**At1g68070 RING-type E3 ubiquitin transferase in Arabidopsis thaliana [AT1G68070]**

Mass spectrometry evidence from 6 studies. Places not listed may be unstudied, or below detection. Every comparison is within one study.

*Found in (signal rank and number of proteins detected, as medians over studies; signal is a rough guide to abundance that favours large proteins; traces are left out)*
root: no. 3800 of 7800 (2 studies, 3500 to 4200)
seed: no. 3900 of 7800 (1 study)

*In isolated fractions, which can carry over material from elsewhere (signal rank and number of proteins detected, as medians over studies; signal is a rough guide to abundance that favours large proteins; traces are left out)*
root, plasma membrane: no. 1200 of 4800 (1 study)
seed, polysomes: no. 1300 of 5300 (1 study)

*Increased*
seeds of Arabidopsis thaliana accession Cvi-0 vs seeds of Arabidopsis thaliana accession Col-0 | Cvi-0 vs Col-0, imbibed seeds, polysomal fraction | 7.6-fold (n=3)

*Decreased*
seeds of Arabidopsis thaliana accession Col-0 | imbibed (48 h) vs freshly harvested seeds, polysomal fraction | 30-fold (n=3)

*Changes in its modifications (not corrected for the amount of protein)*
S143 phosphorylation (AT1G68070): Arabidopsis thaliana suspension cell cultures | phosphate vs phosphite | 2.7-fold lower (n=3)